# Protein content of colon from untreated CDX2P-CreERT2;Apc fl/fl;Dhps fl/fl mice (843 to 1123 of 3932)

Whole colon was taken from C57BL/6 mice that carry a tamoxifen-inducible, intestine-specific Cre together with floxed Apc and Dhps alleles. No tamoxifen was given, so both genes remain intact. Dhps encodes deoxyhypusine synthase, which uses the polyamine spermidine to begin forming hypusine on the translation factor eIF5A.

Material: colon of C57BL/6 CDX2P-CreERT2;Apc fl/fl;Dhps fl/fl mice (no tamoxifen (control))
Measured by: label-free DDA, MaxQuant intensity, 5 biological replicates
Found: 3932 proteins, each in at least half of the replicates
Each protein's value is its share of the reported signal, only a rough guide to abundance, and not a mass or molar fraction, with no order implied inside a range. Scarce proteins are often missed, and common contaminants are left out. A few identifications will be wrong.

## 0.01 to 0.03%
Acetoacetyl-CoA synthetase (Aacs)
Alanine--tRNA ligase, cytoplasmic (Aars1)
ATP-dependent translocase ABCB1 (Abcb1a/Abcb1b)
ATP-binding cassette sub-family C member 3 (Abcc3)
ATP-binding cassette sub-family E member 1 (Abce1)
Costars family protein ABRACL (Abracl)
Acetyl-CoA acetyltransferase, cytosolic (Acat2)
Cytosolic acyl coenzyme A thioester hydrolase (Acot7)
Acetyl-coenzyme A synthetase 2-like, mitochondrial (Acss1)
Alpha-adducin (Add1)
Adenylosuccinate lyase (Adsl)
Activator of 90 kDa heat shock protein ATPase homolog 1 (Ahsa1)
Aminoacyl tRNA synthase complex-interacting multifunctional protein 1 (Aimp1)
Aldehyde dehydrogenase family 3 member A2 (Aldh3a2)
Acidic leucine-rich nuclear phosphoprotein 32 family member B (Anp32b)
AP-2 complex subunit mu (Ap2m1)
Acylamino-acid-releasing enzyme (Apeh)
ADP-ribosylation factor 6 (Arf6)
Arfaptin-1 (Arfip1)
Rho GDP-dissociation inhibitor 2 (Arhgdib)
ADP-ribosylation factor-like protein 8B (Arl8b)
Acid ceramidase (Asah1)
Argininosuccinate synthase (Ass1)
Copper transport protein ATOX1 (Atox1)
ATP synthase F(0) complex subunit e, mitochondrial (Atp5me)
ATP synthase F(0) complex subunit k, mitochondrial (Atp5mk)
Biglycan (Bgn)
Bleomycin hydrolase (Blmh)
Transcription factor BTF3 (Btf3)
eIF5-mimic protein 2 (Bzw1)
Calcium-binding protein 39 (Cab39)
Calcium/calmodulin-dependent protein kinase type II subunit delta (Camk2d)
Caprin-1 (Caprin1)
F-actin-capping protein subunit alpha-1 (Capza1)
Caspase-3 (Casp3)
Caveolae-associated protein 2 (Cavin2)
Caveolae-associated protein 3 (Cavin3)
Chromobox protein homolog 3 (Cbx3)
ADP-ribosyl cyclase/cyclic ADP-ribose hydrolase 1 (Cd38)
Cell adhesion molecule CEACAM1 (Ceacam1)
Carboxylesterase 1C (Ces1c)
Cofilin-2 (Cfl2)
MICOS complex subunit Mic19 (Chchd3)
Chloride intracellular channel protein 4 (Clic4)
Clathrin interactor 1 (Clint1)
CCHC-type zinc finger nucleic acid binding protein (Cnbp)
Collagen alpha-1(XIV) chain (Col14a1)
Copine-3 (Cpne3)
Cystathionine gamma-lyase (Cth)
Lysosomal protective protein (Ctsa)
Dipeptidyl peptidase 1 (Ctsc)
Cytoplasmic FMR1-interacting protein 1 (Cyfip1)
Acyl-CoA-binding protein (Dbi)
DnaJ homolog subfamily A member 2 (Dnaja2)
DnaJ homolog subfamily B member 11 (Dnajb11)
Cytoplasmic dynein 1 intermediate chain 2 (Dync1i2)
116 kDa U5 small nuclear ribonucleoprotein component (Eftud2)
Eukaryotic translation initiation factor 3 subunit E (Eif3e)
Eukaryotic translation initiation factor 3 subunit H (Eif3h)
Eukaryotic translation initiation factor 3 subunit M (Eif3m)
Eukaryotic initiation factor 4A-III (Eif4a3)
Eukaryotic translation initiation factor 4B (Eif4b)
Eukaryotic translation initiation factor 6 (Eif6)
Echinoderm microtubule-associated protein-like 2 (Eml2)
Ectonucleoside triphosphate diphosphohydrolase 5 (Entpd5)
Erlin-2 (Erlin2)
Eukaryotic peptide chain release factor subunit 1 (Etf1)
Coagulation factor XIII A chain (F13a1)
Gastrotropin (Fabp6)
Phenylalanine--tRNA ligase beta subunit (Farsb)
Fibrinogen gamma chain (Fgg)
Peptidyl-prolyl cis-trans isomerase FKBP2 (Fkbp2)
Trifunctional purine biosynthetic protein adenosine-3 (Gart)
Transcriptional repressor p66-beta (Gatad2b)
Guanine deaminase (Gda)
Glycerol-3-phosphate dehydrogenase 1-like protein (Gpd1l)
Eukaryotic peptide chain release factor GTP-binding subunit ERF3A (Gspt1/Gspt2)
Glutathione S-transferase A1 (Gsta1/Gsta2)
Glutathione S-transferase Mu 5 (Gstm5)
Glutathione S-transferase theta-1 (Gstt1)
2-Hydroxyacid oxidase 2 (Hao2)
Histidine--tRNA ligase, cytoplasmic (Hars1)
Heterogeneous nuclear ribonucleoprotein U-like protein 2 (Hnrnpul2)
Heterochromatin protein 1-binding protein 3 (Hp1bp3)
Isoleucine--tRNA ligase, cytoplasmic (Iars1)
Isoleucine--tRNA ligase, mitochondrial (Iars2)
Isopentenyl-diphosphate Delta-isomerase 1 (Idi1)
Interferon-inducible GTPase 1 (Iigp1)
Inositol monophosphatase 1 (Impa1)
Immunity-related GTPase family M protein 1 (Irgm1)
Isochorismatase domain-containing protein 1 (Isoc1)
Integrin alpha-5 (Itga5)
Integrin alpha-6 (Itga6)
Immunoglobulin J chain (Jchain)
Kininogen-1 (Kng1)
Ladinin-1 (Lad1)
Delta(14)-sterol reductase LBR (Lbr)
Galectin-3-binding protein (Lgals3bp)
LIM and senescent cell antigen-like-containing domain protein 1 (Lims1)
Vesicular integral-membrane protein VIP36 (Lman2)
Lon protease homolog, mitochondrial (Lonp1)
Lipopolysaccharide-responsive and beige-like anchor protein (Lrba)
Matrin-3 (Matr3)
Calcium uniporter protein, mitochondrial (Mcu)
Macrophage migration inhibitory factor (Mif)
Putative helicase MOV-10 (Mov10)
Murinoglobulin-1 (Mug1)
Marginal zone B- and B1-cell-specific protein (Mzb1)
Protein NDRG1 (Ndrg1)
Protein NDRG2 (Ndrg2)
NADH dehydrogenase [ubiquinone] 1 alpha subcomplex subunit 12 (Ndufa12)
NADH dehydrogenase [ubiquinone] iron-sulfur protein 3, mitochondrial (Ndufs3)
E3 ubiquitin-protein ligase NEDD4 (Nedd4)
Protein Niban 2 (Niban2)
NAD(P)H dehydrogenase [quinone] 1 (Nqo1)
Vesicle-fusing ATPase (Nsf)
NSFL1 cofactor p47 (Nsfl1c)
5'(3')-deoxyribonucleotidase, cytosolic type (Nt5c)
Nuclear mitotic apparatus protein 1 (Numa1)
Nuclear pore complex protein Nup85 (Nup85)
OCIA domain-containing protein 2 (Ociad2)
Ig kappa chain V-V region HP 93G7 (P01645)
Ig gamma-2A chain C region secreted form (P01864)
Platelet-activating factor acetylhydrolase IB subunit beta (Pafah1b1)
Serine/threonine-protein kinase PAK 2 (Pak2)
Bifunctional 3'-phosphoadenosine 5'-phosphosulfate synthase 1 (Papss1)
Poly(rC)-binding protein 2 (Pcbp2)
Propionyl-CoA carboxylase alpha chain, mitochondrial (Pcca)
Propionyl-CoA carboxylase beta chain, mitochondrial (Pccb)
Proliferating cell nuclear antigen (Pcna)
Programmed cell death protein 6 (Pdcd6)
6-phosphogluconolactonase (Pgls)
Phosphatidylinositol-binding clathrin assembly protein (Picalm)
Pyruvate kinase PKLR (Pklr)
Plexin-B2 (Plxnb2)
Protein phosphatase 1 regulatory subunit 1B (Ppp1r1b)
cAMP-dependent protein kinase catalytic subunit beta (Prkacb)
cAMP-dependent protein kinase type II-alpha regulatory subunit (Prkar2a)
26S proteasome regulatory subunit 4 (Psmc1)
26S proteasome regulatory subunit 6B (Psmc4)
26S proteasome regulatory subunit 10B (Psmc6)
26S proteasome non-ATPase regulatory subunit 6 (Psmd6)
Prostaglandin reductase 1 (Ptgr1)
Parathymosin (Ptms)
Transcriptional activator protein Pur-alpha (Pura)
Ras-related protein Rab-1B (Rab1b)
RNA-binding protein Raly (Raly)
RNA binding motif protein, X-linked-like-1 (Rbmxl1)
E3 ubiquitin-protein ligase RNF213 (Rnf213)
Large ribosomal subunit protein eL29 (Rpl29)
Large ribosomal subunit protein eL39 (Rpl39)
Small ribosomal subunit protein eS21 (Rps21)
Small ribosomal subunit protein eS27 (Rps27)
Reticulon-3 (Rtn3)
Protein S100-A10 (S100a10)
Protein S100-A16 (S100a16)
Protein S100-A6 (S100a6)
Sorting and assembly machinery component 50 homolog (Samm50)
Small COPII coat GTPase SAR1B (Sar1b)
Scinderin (Scin)
Septin-11 (Septin11)
Septin-9 (Septin9)
Alpha-1-antitrypsin 1-5 (Serpina1e)
SH3 domain-binding glutamic acid-rich-like protein 3 (Sh3bgrl3)
Serine hydroxymethyltransferase, cytosolic (Shmt1)
Solute carrier family 12 member 2 (Slc12a2)
Tricarboxylate transport protein, mitochondrial (Slc25a1)
Mitochondrial carnitine/acylcarnitine carrier protein (Slc25a20)
Small nuclear ribonucleoprotein Sm D3 (Snrpd3)
Sorting nexin-5 (Snx5)
Sorbitol dehydrogenase (Sord)
Serine/arginine-rich splicing factor 6 (Srsf6)
Lupus La protein homolog (Ssb)
Translocon-associated protein subunit alpha (Ssr1)
Serine-threonine kinase receptor-associated protein (Strap)
Small ubiquitin-related modifier 2 (Sumo2)
Antigen peptide transporter 1 (Tap1)
Threonine--tRNA ligase 1, cytoplasmic (Tars1)
T-cell-specific guanine nucleotide triphosphate-binding protein 1 (Tgtp1/Tgtp2)
Thyroid hormone receptor-associated protein 3 (Thrap3)
Tight junction protein 2 (Tjp2)
Transmembrane 9 superfamily member 4 (Tm9sf4)
Transmembrane emp24 domain-containing protein 2 (Tmed2)
Transmembrane emp24 domain-containing protein 9 (Tmed9)
Tropomodulin-3 (Tmod3)
Tubulin alpha-4A chain (Tuba4a)
Tubulin beta-6 chain (Tubb6)
Twinfilin-1 (Twf1)
Thioredoxin-like protein 1 (Txnl1)
Ubiquitin-conjugating enzyme E2 D3 (Ube2d3)
General vesicular transport factor p115 (Uso1)
Ubiquitin carboxyl-terminal hydrolase 14 (Usp14)
Vacuolar protein sorting-associated protein 29 (Vps29)
Xaa-Pro aminopeptidase 1 (Xpnpep1)

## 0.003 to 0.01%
Complex I assembly factor ACAD9, mitochondrial (Acad9)
Acetyl-coenzyme A synthetase, cytoplasmic (Acss2)
Aflatoxin B1 aldehyde reductase member 2 (Akr7a2)
Aldehyde dehydrogenase, dimeric NADP-preferring (Aldh3a1)
Methylmalonate-semialdehyde/malonate-semialdehyde dehydrogenase [acylating], mitochondrial (Aldh6a1)
Fructose-bisphosphate aldolase B (Aldob)
Acidic leucine-rich nuclear phosphoprotein 32 family member E (Anp32e)
AP-1 complex subunit gamma-1 (Ap1g1)
AP-1 complex subunit mu-2 (Ap1m2)
DNA repair nuclease/redox regulator APEX1 (Apex1)
Adipocyte plasma membrane-associated protein (Apmap)
Arsenite methyltransferase (As3mt)
Argininosuccinate lyase (Asl)
V-type proton ATPase subunit B, brain isoform (Atp6v1b2)
Biliverdin reductase A (Blvra)
Caspase-7 (Casp7)
Hsp90 co-chaperone Cdc37 (Cdc37)
Cingulin (Cgn)
Chromodomain-helicase-DNA-binding protein 4 (Chd4)
Choline dehydrogenase, mitochondrial (Chdh)
Charged multivesicular body protein 4b (Chmp4b)
CDGSH iron-sulfur domain-containing protein 1 (Cisd1)
Metal transporter CNNM4 (Cnnm4)
Protein canopy homolog 2 (Cnpy2)
Catechol O-methyltransferase (Comt)
Coatomer subunit epsilon (Cope)
m7GpppX diphosphatase (Dcps)
Nucleolar RNA helicase 2 (Ddx21)
Ribonuclease 3 (Drosha)
E3 ubiquitin-protein ligase DTX3L (Dtx3l)
Peroxisomal bifunctional enzyme (Ehhadh)
Eukaryotic translation initiation factor 3 subunit I (Eif3i)
Elongin-B (Elob)
Band 4.1-like protein 2 (Epb41l2)
Epoxide hydrolase 1 (Ephx1)
Endoplasmic reticulum resident protein 29 (Erp29)
Peptidyl-prolyl cis-trans isomerase FKBP3 (Fkbp3)
Vitamin D-binding protein (Gc)
Stalled ribosome sensor GCN1 (Gcn1)
Rab GDP dissociation inhibitor alpha (Gdi1)
Glutaredoxin-1 (Glrx)
GMP synthase [glutamine-hydrolyzing] (Gmps)
Glutathione S-transferase kappa 1 (Gstk1)
Glutathione S-transferase Mu 3 (Gstm3)
Glutathione S-transferase theta-2 (Gstt2)
Histone deacetylase 1 (Hdac1)
Hydroxymethylglutaryl-CoA lyase, mitochondrial (Hmgcl)
Isovaleryl-CoA dehydrogenase, mitochondrial (Ivd)
Lysosome-associated membrane glycoprotein 1 (Lamp1)
Cell surface glycoprotein MUC18 (Mcam)
Enoyl-[acyl-carrier-protein] reductase, mitochondrial (Mecr)
Methionine aminopeptidase 2 (Metap2)
Mannose-6-phosphate isomerase (Mpi)
Cytochrome c oxidase subunit 1 (Mtco1)
Alpha-N-acetylgalactosaminidase (Naga)
Nucleosome assembly protein 1-like 1 (Nap1l1)
Cytochrome c oxidase subunit NDUFA4 (Ndufa4)
NADH dehydrogenase [ubiquinone] iron-sulfur protein 4, mitochondrial (Ndufs4)
NADH dehydrogenase [ubiquinone] iron-sulfur protein 6, mitochondrial (Ndufs6)
NADH dehydrogenase [ubiquinone] flavoprotein 2, mitochondrial (Ndufv2)
NPC intracellular cholesterol transporter 2 (Npc2)
Dynamin-like GTPase OPA1, mitochondrial (Opa1)
Osteoclast-stimulating factor 1 (Ostf1)
Ig kappa chain V-II region 26-10 (P01631)
Protein kinase C and casein kinase substrate in neurons protein 2 (Pacsin2)
Protein disulfide-isomerase A5 (Pdia5)
Pyridoxal kinase (Pdxk)
Phosphoacetylglucosamine mutase (Pgm3)
Peripherin (Prph)
26S proteasome non-ATPase regulatory subunit 8 (Psmd8)
Ras-related protein Rab-5C (Rab5c)
RNA transcription, translation and transport factor protein (RTRAF)
Vesicle-trafficking protein SEC22b (Sec22b)
Protein transport protein Sec23A (Sec23a)
Protein transport protein Sec61 subunit beta (Sec61b)
Small nuclear ribonucleoprotein Sm D1 (Snrpd1)
Small nuclear ribonucleoprotein Sm D2 (Snrpd2)
Translocon-associated protein subunit delta (Ssr4)
Stromal interaction molecule 1 (Stim1)
Activated RNA polymerase II transcriptional coactivator p15 (Sub1)
Seminal vesicle secretory protein 4 (Svs4)
Transferrin receptor protein 1 (Tfrc)
Transforming growth factor beta-1-induced transcript 1 protein (Tgfb1i1)
Tripeptidyl-peptidase 2 (Tpp2)
Nucleoprotein TPR (Tpr)
Splicing factor U2AF 65 kDa subunit (U2af2)
UDP-glucuronosyltransferase 1A6 (Ugt1a6)